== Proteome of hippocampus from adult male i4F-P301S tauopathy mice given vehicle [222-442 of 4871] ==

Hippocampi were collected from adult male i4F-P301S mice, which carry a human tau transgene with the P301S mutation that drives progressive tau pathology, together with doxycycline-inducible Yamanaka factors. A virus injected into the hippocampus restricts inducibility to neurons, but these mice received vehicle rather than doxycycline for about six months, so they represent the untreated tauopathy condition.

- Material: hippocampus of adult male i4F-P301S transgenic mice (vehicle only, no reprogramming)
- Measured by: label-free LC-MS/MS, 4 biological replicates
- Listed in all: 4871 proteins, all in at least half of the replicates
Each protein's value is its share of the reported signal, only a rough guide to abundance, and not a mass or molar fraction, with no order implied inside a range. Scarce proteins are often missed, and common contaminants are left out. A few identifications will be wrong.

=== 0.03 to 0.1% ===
- Aars1
- Acaa2
- Acadl
- Acly
- Acot13
- Acsl6
- Actbl2
- Actn4
- Adh5
- Ahcy
- Ahcyl1
- Ak3
- Akr1b1
- Aldh5a1
- Aldh6a1
- Anxa5
- Anxa7
- Ap1b1
- Ap2s1
- Ap3b2
- Apoa1
- Arpc3
- Arpc4
- Asrgl1
- Ass1
- Atic
- Atp2b2
- Atp2b4
- Atp5f1e
- Atp5if1
- Atp5me
- Atp5pb
- Atp6v1d
- Atp6v1h
- Bdh1
- Bpnt1
- C1qb
- Cadm2
- Calb2
- Calr
- Camkv
- Canx
- Cap2
- Cct4
- Cct5
- Cct6a
- Cct7
- Cdk5
- Cend1
- Cisd1
- Cldn11
- Cndp2
- Cnrip1
- Cntnap1
- Coro1b
- Coro1c
- Cox7a2
- Cpe
- Cplx2
- Cryab
- Ctnnb1
- Ctsd
- Cttn
- Dars1
- Ddb1
- Ddt
- Dlg3
- Dmxl2
- Dnaja2
- Dpp6
- Dpysl3
- Dpysl4
- Dstn
- Dync1li1
- Echs1
- Epb41l2
- Etfa
- Etfb
- Fabp5
- Flot1
- Gad2
- Gnai1
- Gnai2
- Gnaq
- Gnb1
- Gnb2
- Gng2
- Gpd1
- Gphn
- Gstm5
- Gstp2
- Hadhb
- Hbb-b2
- Hibadh
- Hnrnpl
- Hnrnpm
- Hspa2
- Icam5
- Idh1
- Igsf8
- Impa1
- Ivd
- Kctd12
- Khsrp
- Kpnb1
- Lasp1
- Letm1
- Lrp1
- Luc7l2
- Mapk3
- Mapre3
- Matr3
- Msn
- Mt3
- Mtch2
- Mthfd1
- Mtpn
- Myh10
- Myl6
- Myo5a
- Napa
- Ncl
- Ndufa10
- Ndufa12
- Ndufa8
- Ndufa9
- Ndufb10
- Ndufs2
- Ndufs3
- Ndufs8
- Ndufv2
- Nebl
- Necap1
- Nherf1
- Nipsnap1
- Nptn
- Omg
- Opa1
- Otub1
- Pabpc1
- Pafah1b2
- Pcbp1
- Pcca
- Pclo
- Pcp4
- Pcsk1n
- Pdhx
- Pdxk
- Pdxp
- Pfkl
- Pfkp
- Pgm1
- Pgm2l1
- Phb2
- Phyhip
- Ppib
- Ppid
- Ppp1r7
- Ppp3cb
- Prdx1
- Psat1
- Psma1
- Psma4
- Psmc2
- Psmd2
- Ptk2b
- Pura
- Pzp
- Rab14
- Rab2a
- Rab7a
- Rack1
- Ran
- Rida
- Rph3a
- Rplp2
- Rpn1
- Rps3
- Rps3a
- Rps8
- Rpsa
- Rtn1
- Scrn1
- Sdhb
- Septin11
- Septin2
- Septin8
- Sfpq
- Sfxn3
- Skp1
- Slc17a7
- Slc1a3
- Slc25a11
- Slc25a22
- Slc27a4
- Snap25
- Snca
- Sncb
- Snd1
- Spr
- Srsf3
- St13
- Stmn1
- Stx1a
- Sv2b
- Syngr1
- Syngr3
- Tagln2
- Tf
- Tln1
- Tln2
- Tmsb10
- Tomm70
- Tubb2b
- Uqcrh
- Vapa
- Vat1
- Vcl
- Vdac3
- Vps35
- Yars1